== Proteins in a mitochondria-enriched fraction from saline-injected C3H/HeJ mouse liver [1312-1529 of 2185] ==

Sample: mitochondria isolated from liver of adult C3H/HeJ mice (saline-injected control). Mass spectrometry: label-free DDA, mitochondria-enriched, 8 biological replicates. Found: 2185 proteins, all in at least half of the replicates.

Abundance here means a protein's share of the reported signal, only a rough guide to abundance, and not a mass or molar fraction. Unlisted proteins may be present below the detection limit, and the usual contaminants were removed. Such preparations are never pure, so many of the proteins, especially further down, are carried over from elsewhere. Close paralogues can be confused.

Epimerase family protein SDR39U1 (Sdr39u1): 14 ppm; Intercellular adhesion molecule 1 (Icam1): 14 ppm; General vesicular transport factor p115 (Uso1): 14 ppm; Small ribosomal subunit protein mS26 (Mrps26): 14 ppm; Rabankyrin-5 (Ankfy1): 14 ppm; Septin-7 (Septin7): 14 ppm; Mitochondrial potassium channel ATP-binding subunit (Abcb8): 14 ppm; Small ribosomal subunit protein mS34 (Mrps34): 14 ppm.
Aldo-keto reductase family 1 member C13 (Akr1c13): 14 ppm; Coxsackievirus and adenovirus receptor homolog (Cxadr): 14 ppm; Large ribosomal subunit protein mL44 (Mrpl44): 14 ppm; Isopentenyl-diphosphate Delta-isomerase 1 (Idi1): 14 ppm; Alpha-1,3/1,6-mannosyltransferase ALG2 (Alg2): 14 ppm; 5'-3' exonuclease PLD3 (Pld3): 14 ppm; CDK5 regulatory subunit-associated protein 3 (Cdk5rap3): 14 ppm; MAGUK p55 subfamily member 6 (Mpp6): 13 ppm.
Ras-related protein Rab-9A (Rab9a): 13 ppm; Extracellular matrix protein 1 (Ecm1): 13 ppm; Nicotinamide/nicotinic acid mononucleotide adenylyltransferase 1 (Nmnat1): 13 ppm; Translocation protein SEC62 (Sec62): 13 ppm; Lysosomal thioesterase PPT2 (Ppt2): 13 ppm; Thymidylate kinase (Dtymk): 13 ppm; Thrombospondin-1 (Thbs1): 13 ppm; Very-long-chain (3R)-3-hydroxyacyl-CoA dehydratase 3 (Hacd3): 13 ppm.
Iron-sulfur cluster transfer protein NUBPL (Nubpl): 13 ppm; Protein disulfide-isomerase TMX3 (Tmx3): 13 ppm; Casein kinase II subunit alpha (Csnk2a1): 13 ppm; Frataxin, mitochondrial (Fxn): 13 ppm; Mitochondrial adenyl nucleotide antiporter SLC25A23 (Slc25a23): 13 ppm; P2X purinoceptor 4 (P2rx4): 13 ppm; Mitochondrial Rho GTPase 2 (Rhot2): 13 ppm; Ragulator complex protein LAMTOR3 (Lamtor3): 13 ppm.
Junctional adhesion molecule A (F11r): 13 ppm; Probable ATP-dependent RNA helicase DDX5 (Ddx5): 13 ppm; Tubulin beta-2A chain (Tubb2a): 13 ppm; Epsin-1 (Epn1): 13 ppm; Aquaporin-1 (Aqp1): 13 ppm; Tumor protein D54 (Tpd52l2): 13 ppm; Macrosialin (Cd68): 13 ppm; Ester hydrolase C11orf54 homolog (Q91V76): 13 ppm.
Glutathione S-transferase Mu 2 (Gstm2): 13 ppm; Small ribosomal subunit protein mS27 (Mrps27): 13 ppm; Peroxisomal ATPase PEX6 (Pex6): 13 ppm; Signal recognition particle subunit SRP68 (Srp68): 12 ppm; Serine/threonine-protein kinase TAO3 (Taok3): 12 ppm; Large ribosomal subunit protein uL22m (Mrpl22): 12 ppm; Serine protease hepsin (Hpn): 12 ppm; Atlastin-2 (Atl2): 12 ppm.
Cytoplasmic FMR1-interacting protein 1 (Cyfip1): 12 ppm; FERM, ARHGEF and pleckstrin domain-containing protein 2 (Farp2): 12 ppm; 14-3-3 protein eta (Ywhah): 12 ppm; Mannosyl-oligosaccharide 1,2-alpha-mannosidase IA (Man1a1): 12 ppm; Sphingomyelin phosphodiesterase (Smpd1): 12 ppm; Protein SCO2 homolog, mitochondrial (Sco2): 12 ppm; Dihydropyrimidinase-related protein 2 (Dpysl2): 12 ppm; Cystathionine beta-synthase (Cbs): 12 ppm.
Mitochondrial import receptor subunit TOM22 homolog (Tomm22): 12 ppm; Small ribosomal subunit protein uS5m (Mrps5): 12 ppm; NADH dehydrogenase (ubiquinone) complex I, assembly factor 6 (Ndufaf6): 12 ppm; HCLS1-associated protein X-1 (Hax1): 12 ppm; Small ribosomal subunit protein uS7m (Mrps7): 12 ppm; Proteasome subunit alpha type-6 (Psma6): 12 ppm; Regulator of nonsense transcripts 1 (Upf1): 12 ppm; ER membrane protein complex subunit 4 (Emc4): 12 ppm.
Mitochondrial fission process protein 1 (Mtfp1): 12 ppm; Neuroplastin (Nptn): 12 ppm; Epidermal growth factor receptor substrate 15 (Eps15): 12 ppm; Large ribosomal subunit protein uL3m (Mrpl3): 12 ppm; NHL repeat-containing protein 3 (Nhlrc3): 12 ppm; ERO1-like protein beta (Ero1b): 12 ppm; Heat shock 70 kDa protein 13 (Hspa13): 12 ppm; Di-N-acetylchitobiase (Ctbs): 12 ppm.
Large ribosomal subunit protein bL9m (Mrpl9): 12 ppm; All-trans-retinol dehydrogenase [NAD(+)] ADH4 (Adh4): 12 ppm; Dystroglycan 1 (Dag1): 12 ppm; Glutathione peroxidase 3 (Gpx3): 12 ppm; Elongation factor 1-beta (Eef1b): 11 ppm; Glutamate--cysteine ligase regulatory subunit (Gclm): 11 ppm; Ribonuclease inhibitor (Rnh1): 11 ppm; Glutathione S-transferase A1 (Gsta1): 11 ppm.
Thioredoxin domain-containing protein 15 (Txndc15): 11 ppm; C4b-binding protein (C4bpa): 11 ppm; Large ribosomal subunit protein uL4m (Mrpl4): 11 ppm; Glycolipid transfer protein domain-containing protein 2 (Gltpd2): 11 ppm; Interferon-inducible GTPase 1 (Iigp1): 11 ppm; 2',3'-cyclic-nucleotide 3'-phosphodiesterase (Cnp): 11 ppm; Integrin alpha-1 (Itga1): 11 ppm; Armadillo repeat-containing protein 1 (Armc1): 11 ppm.
Protein 4.1 (Epb41): 11 ppm; Arylsulfatase B (Arsb): 11 ppm; NADP-dependent malic enzyme (Me1): 11 ppm; Protein numb homolog (Numb): 11 ppm; Evolutionarily conserved signaling intermediate in Toll pathway, mitochondrial (Ecsit): 11 ppm; Peroxisomal membrane protein 4 (Pxmp4): 11 ppm; Stabilin-2 (Stab2): 11 ppm; Zinc finger CCCH domain-containing protein 15 (Zc3h15): 11 ppm.
Bis(5'-adenosyl)-triphosphatase (Fhit): 11 ppm; S-adenosylhomocysteine hydrolase-like protein 1 (Ahcyl1): 11 ppm; Electron transfer flavoprotein regulatory factor 1 (Etfrf1): 11 ppm; Abl interactor 1 (Abi1): 11 ppm; ER membrane protein complex subunit 10 (Emc10): 11 ppm; Small ribosomal subunit protein mS39 (Ptcd3): 11 ppm; Eukaryotic translation initiation factor 3 subunit A (Eif3a): 11 ppm; Acyl-coenzyme A amino acid N-acyltransferase 2 (Acnat2): 11 ppm.
LETM1 domain-containing protein 1 (Letmd1): 11 ppm; Dynamin-2 (Dnm2): 11 ppm; Proteasome subunit alpha type-7 (Psma7): 11 ppm; Long-chain fatty acid transport protein 4 (Slc27a4): 11 ppm; Solute carrier organic anion transporter family member 2B1 (Slco2b1): 11 ppm; Zinc finger CCCH-type antiviral protein 1 (Zc3hav1): 11 ppm; Cytochrome c oxidase subunit 7C, mitochondrial (Cox7c): 11 ppm; Dimethyladenosine transferase 1, mitochondrial (Tfb1m): 11 ppm.
Deoxyribonuclease-2-alpha (Dnase2): 11 ppm; Glucose-6-phosphate isomerase (Gpi): 11 ppm; Large ribosomal subunit protein bL17m (Mrpl17): 11 ppm; Large ribosomal subunit protein bL32m (Mrpl32): 11 ppm; Transcription factor BTF3 (Btf3): 11 ppm; 2-aminomuconic semialdehyde dehydrogenase (Aldh8a1): 11 ppm; Golgi integral membrane protein 4 (Golim4): 11 ppm; Steryl-sulfatase (Sts): 11 ppm.
Nascent polypeptide-associated complex subunit alpha, muscle-specific form (Naca): 11 ppm; NAD kinase 2, mitochondrial (Nadk2): 10 ppm; DNA damage-binding protein 1 (Ddb1): 10 ppm; Serine/arginine-rich splicing factor 3 (Srsf3): 10 ppm; Transgelin-2 (Tagln2): 10 ppm; Apolipoprotein A-V (Apoa5): 10 ppm; Mitochondrial intermediate peptidase (Mipep): 10 ppm; Prostaglandin E synthase 3 (Ptges3): 10 ppm.
Large ribosomal subunit protein uL18m (Mrpl18): 10 ppm; Dolichol-phosphate mannosyltransferase subunit 1 (Dpm1): 10 ppm; IgG receptor FcRn large subunit p51 (Fcgrt): 10 ppm; Band 4.1-like protein 2 (Epb41l2): 10 ppm; Endothelin-converting enzyme 1 (Ece1): 10 ppm; Small ribosomal subunit protein mS37 (Chchd1): 10 ppm; Polypyrimidine tract-binding protein 3 (Ptbp3): 10 ppm; Ras-related protein Rab-32 (Rab32): 10 ppm.
Phosphatidylinositol-binding clathrin assembly protein (Picalm): 10 ppm; Heparan-alpha-glucosaminide N-acetyltransferase (Hgsnat): 10 ppm; Glutathione S-transferase theta-3 (Gstt3): 10 ppm; Inter-alpha-trypsin inhibitor heavy chain H1 (Itih1): 10 ppm; Small ribosomal subunit protein uS15m (Mrps15): 10 ppm; Beta-glucuronidase (Gusb): 10 ppm; Galectin-8 (Lgals8): 10 ppm; Histone H2A type 1-G (H2ac11): 10 ppm.
Phospholipase ABHD3 (Abhd3): 10 ppm; Guanine nucleotide-binding protein subunit alpha-11 (Gna11): 10 ppm; Transmembrane protein 33 (Tmem33): 10 ppm; Acyl-CoA desaturase 1 (Scd1): 10 ppm; Small ribosomal subunit protein bS16m (Mrps16): 10 ppm; Tapasin-related protein (Tapbpl): 10 ppm; DnaJ homolog subfamily C member 10 (Dnajc10): 9.9 ppm; Actin-binding protein WASF2 (Wasf2): 9.9 ppm.
Large ribosomal subunit protein mL55 (Mrpl55): 9.9 ppm; Pyruvate kinase PKLR (Pklr): 9.8 ppm; Apolipoprotein M (Apom): 9.8 ppm; ATP-dependent RNA helicase DDX3X (Ddx3x): 9.7 ppm; Angiotensinogen (Agt): 9.7 ppm; Acyl-CoA:lysophosphatidylglycerol acyltransferase 1 (Lpgat1): 9.6 ppm; Phosphoenolpyruvate carboxykinase [GTP], mitochondrial (Pck2): 9.6 ppm; Plectin (Plec): 9.6 ppm.
RNA transcription, translation and transport factor protein (RTRAF): 9.6 ppm; ADP-ribosylation factor 4 (Arf4): 9.6 ppm; Thioredoxin-related transmembrane protein 2 (Tmx2): 9.5 ppm; Small ribosomal subunit protein bS21m (Mrps21): 9.5 ppm; Neutral cholesterol ester hydrolase 1 (Nceh1): 9.5 ppm; Peptidyl-prolyl cis-trans isomerase FKBP3 (Fkbp3): 9.4 ppm; Methylsterol monooxygenase 1 (Msmo1): 9.4 ppm; Ragulator complex protein LAMTOR1 (Lamtor1): 9.4 ppm.
COX assembly mitochondrial protein 2 homolog (Cmc2): 9.4 ppm; DnaJ homolog subfamily A member 3, mitochondrial (Dnaja3): 9.4 ppm; Amino acid transporter heavy chain SLC3A2 (Slc3a2): 9.4 ppm; Ras-related protein Rab-1B (Rab1b): 9.4 ppm; Leukocyte surface antigen CD47 (Cd47): 9.4 ppm; Cytochrome P450 2B9 (Cyp2b9): 9.4 ppm; Histidine ammonia-lyase (Hal): 9.3 ppm; Transmembrane protein 11, mitochondrial (Tmem11): 9.3 ppm.
Ras GTPase-activating protein-binding protein 1 (G3bp1): 9.3 ppm; Formylglycine-generating enzyme (Sumf1): 9.3 ppm; Ras-related protein Rab-21 (Rab21): 9.3 ppm; Tetratricopeptide repeat protein 39C (Ttc39c): 9.3 ppm; Insulin-like growth factor-binding protein 4 (Igfbp4): 9.3 ppm; Sec1 family domain-containing protein 1 (Scfd1): 9.3 ppm; Diacylglycerol O-acyltransferase 1 (Dgat1): 9.3 ppm; AP-2 complex subunit alpha-1 (Ap2a1): 9.3 ppm.
Small integral membrane protein 20 (Smim20): 9.2 ppm; Large ribosomal subunit protein bL19m (Mrpl19): 9.2 ppm; Phosphoenolpyruvate carboxykinase, cytosolic [GTP] (Pck1): 9.1 ppm; Protein FAM98A (Fam98a): 9.1 ppm; Large ribosomal subunit protein uL23m (Mrpl23): 9.1 ppm; T-complex protein 1 subunit beta (Cct2): 9 ppm; Deoxyguanosine kinase, mitochondrial (Dguok): 9 ppm; Nucleoside diphosphate kinase 3 (Nme3): 9 ppm.
Hepcidin (Hamp): 9 ppm; Phosphoglycerate mutase 1 (Pgam1): 9 ppm; Cysteine-rich protein 2 (Crip2): 8.9 ppm; Cytochrome P450 4A14 (Cyp4a14): 8.9 ppm; GTP-binding nuclear protein Ran (Ran): 8.9 ppm; L-serine dehydratase/L-threonine deaminase (Sds): 8.9 ppm; Arylsulfatase G (Arsg): 8.9 ppm; Large ribosomal subunit protein uL16m (Mrpl16): 8.9 ppm.
Ras-related protein Rab-5C (Rab5c): 8.9 ppm; Mitochondrial adenyl nucleotide antiporter SLC25A25 (Slc25a25): 8.9 ppm; Probable thioesterase PNKD (Pnkd): 8.8 ppm; Large ribosomal subunit protein mL42 (Mrpl42): 8.8 ppm; Ethanolamine-phosphate cytidylyltransferase (Pcyt2): 8.8 ppm; Transmembrane anterior posterior transformation protein 1 (Tapt1): 8.7 ppm; Glutathione S-transferase theta-1 (Gstt1): 8.7 ppm; Unconventional myosin-Id (Myo1d): 8.7 ppm.
Mitochondrial calcium uniporter regulator 1 (Mcur1): 8.7 ppm; Heparin cofactor 2 (Serpind1): 8.6 ppm; Ras-related protein Rap-1b (Rap1b): 8.6 ppm; Hsc70-interacting protein (St13): 8.6 ppm; Sodium- and chloride-dependent GABA transporter 2 (Slc6a13): 8.5 ppm; Arylsulfatase A (Arsa): 8.5 ppm; Succinate dehydrogenase assembly factor 2, mitochondrial (Sdhaf2): 8.5 ppm; Solute carrier family 25 member 45 (Slc25a45): 8.5 ppm.
Glutathione S-transferase A4 (Gsta4): 8.4 ppm; Integral membrane protein 2B (Itm2b): 8.4 ppm.